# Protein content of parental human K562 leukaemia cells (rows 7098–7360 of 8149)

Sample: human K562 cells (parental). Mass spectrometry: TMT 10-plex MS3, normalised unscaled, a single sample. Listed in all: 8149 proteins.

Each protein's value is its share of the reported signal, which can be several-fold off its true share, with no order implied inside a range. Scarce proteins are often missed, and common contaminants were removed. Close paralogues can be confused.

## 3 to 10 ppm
- ABCB1, ATP-dependent translocase ABCB1 [P08183]
- ABCG1, ATP-binding cassette sub-family G member 1 [P45844]
- ABI2, Abl interactor 2 [Q9NYB9]
- ACTN3, Alpha-actinin-3 [Q08043]
- ACYP2, Acylphosphatase-2 [P14621]
- AKIRIN2, Akirin-2 [Q53H80]
- AL358075.4 [GENCDS_ENST00000540385.2]
- ALKBH6, Probable RNA/DNA demethylase ALKBH6 [Q3KRA9]
- ANAPC11, Anaphase-promoting complex subunit 11 [Q9NYG5]
- ANKRD12, Ankyrin repeat domain-containing protein 12 [Q6UB98]
- APBA3, Amyloid-beta A4 precursor protein-binding family A member 3 [O96018]
- ARHGAP9, Rho GTPase-activating protein 9 [Q9BRR9]
- ASB1, Ankyrin repeat and SOCS box protein 1 [Q9Y576]
- ATF1, Cyclic AMP-dependent transcription factor ATF-1 [P18846]
- ATN1, Atrophin-1 [P54259]
- ATP7B, Copper-transporting ATPase 2 [P35670]
- ATXN1L, Ataxin-1-like [P0C7T5]
- AVEN, Cell death regulator Aven [Q9NQS1]
- B4GALT3, Beta-1,4-galactosyltransferase 3 [O60512]
- BAHCC1, BAH and coiled-coil domain-containing protein 1 [Q9P281]
- BCL9, B-cell CLL/lymphoma 9 protein [O00512]
- BSPRY, B box and SPRY domain-containing protein [Q5W0U4]
- BST2, Bone marrow stromal antigen 2 [Q10589]
- BTBD2, BTB/POZ domain-containing protein 2 [Q9BX70]
- BTG1, Protein BTG1 [P62324]
- C10orf71, chromosome 10 open reading frame 71 [GENCDS_ENST00000374144.7]
- C15orf38-AP3S2, C15orf38-AP3S2 readthrough [GENCDS_ENST00000398333.7]
- C21orf91, chromosome 21 open reading frame 91 [GENCDS_ENST00000284881.8]
- C2orf76, UPF0538 protein C2orf76 [Q3KRA6]
- C8orf37, chromosome 8 open reading frame 37 [GENCDS_ENST00000286688.5]
- C9orf16, chromosome 9 open reading frame 16 [GENCDS_ENST00000372994.1]
- CBR3, Carbonyl reductase [NADPH] 3 [O75828]
- CCDC15, Coiled-coil domain-containing protein 15 [Q0P6D6]
- CCDC28A, Coiled-coil domain-containing protein 28A [Q8IWP9]
- CCDC85B, Coiled-coil domain-containing protein 85B [Q15834]
- CCDC85C, Coiled-coil domain-containing protein 85C [A6NKD9]
- CCNYL1, Cyclin-Y-like protein 1 [Q8N7R7]
- CDK10, Cyclin-dependent kinase 10 [Q15131]
- CDK17, Cyclin-dependent kinase 17 [Q00537]
- CDK19, Cyclin-dependent kinase 19 [Q9BWU1]
- CELSR2, Cadherin EGF LAG seven-pass G-type receptor 2 [Q9HCU4]
- CEP57L1, Centrosomal protein CEP57L1 [Q8IYX8]
- CFAP97, Cilia- and flagella-associated protein 97 [Q9P2B7]
- CLEC2B, C-type lectin domain family 2 member B [Q92478]
- CLSTN3, Calsyntenin-3 [Q9BQT9]
- CMC4, Cx9C motif-containing protein 4 [P56277]
- CNPY4, Protein canopy homolog 4 [Q8N129]
- CRAMP1, Protein cramped-like [Q96RY5]
- CREG1, Protein CREG1 [O75629]
- CRYBG3, Very large A-kinase anchor protein [Q68DQ2]
- CSNK1G2, Casein kinase I isoform gamma-2 [P78368]
- CXCR4, C-X-C chemokine receptor type 4 [P61073]
- CXXC5, CXXC-type zinc finger protein 5 [Q7LFL8]
- CYB561, Transmembrane ascorbate-dependent reductase CYB561 [P49447]
- CYHR1, cysteine and histidine rich 1 [GENCDS_ENST00000530374.5]
- DDX60, Probable ATP-dependent RNA helicase DDX60 [Q8IY21]
- DENND5B, DENN domain-containing protein 5B [Q6ZUT9]
- DENND6A, Protein DENND6A [Q8IWF6]
- DERL2, Derlin-2 [Q9GZP9]
- DNAJB5, DnaJ homolog subfamily B member 5 [O75953]
- DNAJC30, DnaJ homolog subfamily C member 30, mitochondrial [Q96LL9]
- DNLZ, DNL-type zinc finger protein [Q5SXM8]
- DOCK6, Dedicator of cytokinesis protein 6 [Q96HP0]
- DPF1, Zinc finger protein neuro-d4 [Q92782]
- DYSF, Dysferlin [O75923]
- E2F6, Transcription factor E2F6 [O75461]
- EBP, 3-beta-hydroxysteroid-Delta(8),Delta(7)-isomerase [Q15125]
- ELFN2, Protein phosphatase 1 regulatory subunit 29 [Q5R3F8]
- ELK3, ETS domain-containing protein Elk-3 [P41970]
- EME1, Structure-specific endonuclease subunit EME1 [Q96AY2]
- ETAA1, Ewing's tumor-associated antigen 1 [Q9NY74]
- EVI5L, EVI5-like protein [Q96CN4]
- FAHD2B, Oxaloacetate tautomerase FAHD2B, mitochondrial [Q6P2I3]
- FAM161A, Protein FAM161A [Q3B820]
- FAM168A, Protein FAM168A [Q92567]
- FAM213B, family with sequence similarity 213 member B [GENCDS_ENST00000444521.6]
- FAS, Tumor necrosis factor receptor superfamily member 6 [P25445]
- FBRSL1, Fibrosin-1-like protein [Q9HCM7]
- FBXW7, F-box/WD repeat-containing protein 7 [Q969H0]
- GATA2, Endothelial transcription factor GATA-2 [P23769]
- GBP5, Guanylate-binding protein 5 [Q96PP8]
- GENCDS_ENST00000274140.9, membrane associated ring-CH-type finger 6
- GIMAP1, GTPase IMAP family member 1 [Q8WWP7]
- GK5, Glycerol kinase 5 [Q6ZS86]
- GNG7, Guanine nucleotide-binding protein G(I)/G(S)/G(O) subunit gamma-7 [O60262]
- GNPTG, N-acetylglucosamine-1-phosphotransferase subunit gamma [Q9UJJ9]
- GOLM1, Golgi membrane protein 1 [Q8NBJ4]
- GPATCH2L, G patch domain-containing protein 2-like [Q9NWQ4]
- GPR108, Protein GPR108 [Q9NPR9]
- GPR180, Integral membrane protein GPR180 [Q86V85]
- GPX7, Glutathione peroxidase 7 [Q96SL4]
- HDAC10, Polyamine deacetylase HDAC10 [Q969S8]
- HDAC8, Histone deacetylase 8 [Q9BY41]
- HELZ2, 3'-5' exoribonuclease HELZ2 [Q9BYK8]
- Hsap38.chr13.80153078.80154631.+
- HTD2, Hydroxyacyl-thioester dehydratase type 2, mitochondrial [P86397]
- ICAM4, Intercellular adhesion molecule 4 [Q14773]
- ICAM5, Intercellular adhesion molecule 5 [Q9UMF0]
- ICMT, Protein-S-isoprenylcysteine O-methyltransferase [O60725]
- IFIT2, Interferon-induced protein with tetratricopeptide repeats 2 [P09913]
- IFT22, Intraflagellar transport protein 22 homolog [Q9H7X7]
- IFT27, Intraflagellar transport protein 27 homolog [Q9BW83]
- IKZF5, Zinc finger protein Pegasus [Q9H5V7]
- IL7R, Interleukin-7 receptor subunit alpha [P16871]
- ITGB1BP1, Integrin beta-1-binding protein 1 [O14713]
- JRK, Jerky protein homolog [O75564]
- KALRN, Kalirin [O60229]
- KATNBL1, KATNB1-like protein 1 [Q9H079]
- KCTD21, BTB/POZ domain-containing protein KCTD21 [Q4G0X4]
- KLF3, Krueppel-like factor 3 [P57682]
- KLHDC3, Kelch domain-containing protein 3 [Q9BQ90]
- KLHL24, Kelch-like protein 24 [Q6TFL4]
- KLHL42, Kelch-like protein 42 [Q9P2K6]
- KRBA1, Protein KRBA1 [A5PL33]
- LAMP2, Lysosome-associated membrane glycoprotein 2 [P13473]
- LCORL, Ligand-dependent nuclear receptor corepressor-like protein [Q8N3X6]
- LIMK1, LIM domain kinase 1 [P53667]
- LRP1, Prolow-density lipoprotein receptor-related protein 1 [Q07954]
- LRRC1, Leucine-rich repeat-containing protein 1 [Q9BTT6]
- LYL1, Protein lyl-1 [P12980]
- MAFK, Transcription factor MafK [O60675]
- MAP3K2, Mitogen-activated protein kinase kinase kinase 2 [Q9Y2U5]
- MAP3K5, Mitogen-activated protein kinase kinase kinase 5 [Q99683]
- MAPK12, Mitogen-activated protein kinase 12 [P53778]
- MDM1, Nuclear protein MDM1 [Q8TC05]
- MEX3D, RNA-binding protein MEX3D [Q86XN8]
- MFHAS1, Malignant fibrous histiocytoma-amplified sequence 1 [Q9Y4C4]
- MFSD14B, Hippocampus abundant transcript-like protein 1 [Q5SR56]
- MGAT5, Alpha-1,6-mannosylglycoprotein 6-beta-N-acetylglucosaminyltransferase A [Q09328]
- MICB, MHC class I polypeptide-related sequence B [Q29980]
- MINDY2, Ubiquitin carboxyl-terminal hydrolase MINDY-2 [Q8NBR6]
- MPLKIP, M-phase-specific PLK1-interacting protein [Q8TAP9]
- MPV17, Mitochondrial inner membrane protein Mpv17 [P39210]
- MRPS18C, Small ribosomal subunit protein bS18m [Q9Y3D5]
- MSANTD2, Myb/SANT-like DNA-binding domain-containing protein 2 [Q6P1R3]
- MTRF1L, Peptide chain release factor 1-like, mitochondrial [Q9UGC7]
- MYH14, Myosin-14 [Q7Z406]
- MYNN, Myoneurin [Q9NPC7]
- NAAA, N-acylethanolamine-hydrolyzing acid amidase [Q02083]
- NAT6, N-acetyltransferase 6 [GENCDS_ENST00000354862.4]
- NFIL3, Nuclear factor interleukin-3-regulated protein [Q16649]
- NFKBIA, NF-kappa-B inhibitor alpha [P25963]
- NR1H2, Oxysterols receptor LXR-beta [P55055]
- NRIP1, Nuclear receptor-interacting protein 1 [P48552]
- NSUN3, tRNA (cytosine(34)-C(5))-methyltransferase, mitochondrial [Q9H649]
- NUDT18, 8-oxo-dGDP phosphatase NUDT18 [Q6ZVK8]
- OGFOD3, 2-oxoglutarate and iron-dependent oxygenase domain-containing protein 3 [Q6PK18]
- PACSIN1, Protein kinase C and casein kinase substrate in neurons protein 1 [Q9BY11]
- PAFAH2, Platelet-activating factor acetylhydrolase 2, cytoplasmic [Q99487]
- PAGE4, P antigen family member 4 [O60829]
- PCMTD1, Protein-L-isoaspartate O-methyltransferase domain-containing protein 1 [Q96MG8]
- PDE3B, cGMP-inhibited 3',5'-cyclic phosphodiesterase 3B [Q13370]
- PDE7A, High affinity 3',5'-cyclic-AMP phosphodiesterase 7A [Q13946]
- PGBD1, PiggyBac transposable element-derived protein 1 [Q96JS3]
- PHC1, Polyhomeotic-like protein 1 [P78364]
- PHF11, PHD finger protein 11 [Q9UIL8]
- PLCB1, 1-phosphatidylinositol 4,5-bisphosphate phosphodiesterase beta-1 [Q9NQ66]
- PLEKHA1, Pleckstrin homology domain-containing family A member 1 [Q9HB21]
- PLEKHA8, Pleckstrin homology domain-containing family A member 8 [Q96JA3]
- PLGRKT, Plasminogen receptor (KT) [Q9HBL7]
- PLSCR3, Phospholipid scramblase 3 [Q9NRY6]
- PLXNC1, Plexin-C1 [O60486]
- POC1A, POC1 centriolar protein homolog A [Q8NBT0]
- PPIC, Peptidyl-prolyl cis-trans isomerase C [P45877]
- PPP1R15B, Protein phosphatase 1 regulatory subunit 15B [Q5SWA1]
- PRKAB2, 5'-AMP-activated protein kinase subunit beta-2 [O43741]
- PRNP, prion protein [GENCDS_ENST00000379440.8]
- PRR5, Proline-rich protein 5 [P85299]
- PXMP2, Peroxisomal membrane protein 2 [Q9NR77]
- RAB39B, Ras-related protein Rab-39B [Q96DA2]
- RASA4, Ras GTPase-activating protein 4 [O43374]
- RBM47, RNA-binding protein 47 [A0AV96]
- RCOR2, REST corepressor 2 [Q8IZ40]
- RETREG2, Reticulophagy regulator 2 [Q8NC44]
- RFXANK, DNA-binding protein RFXANK [O14593]
- RGS3, Regulator of G-protein signaling 3 [P49796]
- RILPL2, RILP-like protein 2 [Q969X0]
- RIPOR2, Rho family-interacting cell polarization regulator 2 [Q9Y4F9]
- RNF141, RING finger protein 141 [Q8WVD5]
- RNF24, RING finger protein 24 [Q9Y225]
- RNF7, RING-box protein 2 [Q9UBF6]
- RTN2, Reticulon-2 [O75298]
- RWDD2B, RWD domain-containing protein 2B [P57060]
- S100A4, Protein S100-A4 [P26447]
- S100A9, Protein S100-A9 [P06702]
- SAMD8, Sphingomyelin synthase-related protein 1 [Q96LT4]
- SAP30L, Histone deacetylase complex subunit SAP30L [Q9HAJ7]
- SAPCD2, Suppressor APC domain-containing protein 2 [Q86UD0]
- SCOC, Short coiled-coil protein [Q9UIL1]
- SEMA7A, Semaphorin-7A [O75326]
- SERINC5, Serine incorporator 5 [Q86VE9]
- SESTD1, SEC14 domain and spectrin repeat-containing protein 1 [Q86VW0]
- SFMBT1, Scm-like with four MBT domains protein 1 [Q9UHJ3]
- SH2B1, SH2B adapter protein 1 [Q9NRF2]
- SHB, SH2 domain-containing adapter protein B [Q15464]
- SIDT2, SID1 transmembrane family member 2 [Q8NBJ9]
- SINHCAF, SIN3-HDAC complex-associated factor [Q9NP50]
- SKI, Ski oncogene [P12755]
- SLC25A44, Solute carrier family 25 member 44 [Q96H78]
- SLC27A3, Long-chain fatty acid transport protein 3 [Q5K4L6]
- SLC35C1, GDP-fucose transporter 1 [Q96A29]
- SLC9A7, Sodium/hydrogen exchanger 7 [Q96T83]
- SLC9B2, Sodium/hydrogen exchanger 9B2 [Q86UD5]
- SMCR8, Guanine nucleotide exchange protein SMCR8 [Q8TEV9]
- SMIM13, Small integral membrane protein 13 [P0DJ93]
- SMIM26, Small integral membrane protein 26 [A0A096LP01]
- SNRNP35, U11/U12 small nuclear ribonucleoprotein 35 kDa protein [Q16560]
- SPPL2A, Signal peptide peptidase-like 2A [Q8TCT8]
- SPRTN, DNA-dependent metalloprotease SPRTN [Q9H040]
- SRSF8, Serine/arginine-rich splicing factor 8 [Q9BRL6]
- STMN3, Stathmin-3 [Q9NZ72]
- TAF9B, Transcription initiation factor TFIID subunit 9B [Q9HBM6]
- TAX1BP3, Tax1-binding protein 3 [O14907]
- TBC1D10C, Carabin [Q8IV04]
- TEP1, Telomerase protein component 1 [Q99973]
- TFE3, Transcription factor E3 [P19532]
- TGIF2, Homeobox protein TGIF2 [Q9GZN2]
- TINF2, TERF1-interacting nuclear factor 2 [Q9BSI4]
- TK2, Thymidine kinase 2, mitochondrial [O00142]
- TMCO4, Transmembrane and coiled-coil domain-containing protein 4 [Q5TGY1]
- TMEM120B, Transmembrane protein 120B [A0PK00]
- TMEM131, Transmembrane protein 131 [Q92545]
- TMEM161B, Transmembrane protein 161B [Q8NDZ6]
- TMEM206, transmembrane protein 206 [GENCDS_ENST00000535273.2]
- TMEM242, Transmembrane protein 242 [Q9NWH2]
- TMEM94, Transmembrane protein 94 [Q12767]
- TMEM9B, Transmembrane protein 9B [Q9NQ34]
- TNIP2, TNFAIP3-interacting protein 2 [Q8NFZ5]
- TNKS, Poly [ADP-ribose] polymerase tankyrase-1 [O95271]
- TPK1, Thiamine pyrophosphokinase 1 [Q9H3S4]
- TRERF1, Transcriptional-regulating factor 1 [Q96PN7]
- TUBA3E, Tubulin alpha-3E chain [Q6PEY2]
- TXNDC15, Thioredoxin domain-containing protein 15 [Q96J42]
- UBOX5, RING finger protein 37 [O94941]
- UBXN2B, UBX domain-containing protein 2B [Q14CS0]
- UCK1, Uridine-cytidine kinase 1 [Q9HA47]
- USP33, Ubiquitin carboxyl-terminal hydrolase 33 [Q8TEY7]
- VANGL1, Vang-like protein 1 [Q8TAA9]
- WDR20, WD repeat-containing protein 20 [Q8TBZ3]
- WDR34, WD repeat domain 34 [GENCDS_ENST00000372715.6]
- WDR60, WD repeat domain 60 [GENCDS_ENST00000407559.7]
- WHAMM, WASP homolog-associated protein with actin, membranes and microtubules [Q8TF30]
- WRB, tryptophan rich basic protein [GENCDS_ENST00000333781.9]
- WWC2, Protein WWC2 [Q6AWC2]
- WWC3, Protein WWC3 [Q9ULE0]
- XAF1, XIAP-associated factor 1 [Q6GPH4]
- YIF1A, Protein YIF1A [O95070]
- ZBED5, Zinc finger BED domain-containing protein 5 [Q49AG3]
- ZBTB44, Zinc finger and BTB domain-containing protein 44 [Q8NCP5]
- ZC3H10, Zinc finger CCCH domain-containing protein 10 [Q96K80]
- ZCRB1, Zinc finger CCHC-type and RNA-binding motif-containing protein 1 [Q8TBF4]
- ZFAND3, AN1-type zinc finger protein 3 [Q9H8U3]
- ZFP64, Zinc finger protein 64 [Q9NTW7]
- ZFYVE27, Protrudin [Q5T4F4]
- ZNF101, Zinc finger protein 101 [Q8IZC7]
- ZNF174, Zinc finger protein 174 [Q15697]
- ZNF282, Zinc finger protein 282 [Q9UDV7]
- ZNF428, Zinc finger protein 428 [Q96B54]
- ZNF616, Zinc finger protein 616 [Q08AN1]
- ZNF865, Zinc finger protein 865 [P0CJ78]
- ZNF92, Zinc finger protein 92 [Q03936]
- ZNHIT3, Zinc finger HIT domain-containing protein 3 [Q15649]
- ZUFSP, zinc finger with UFM1 specific peptidase domain [GENCDS_ENST00000368576.7]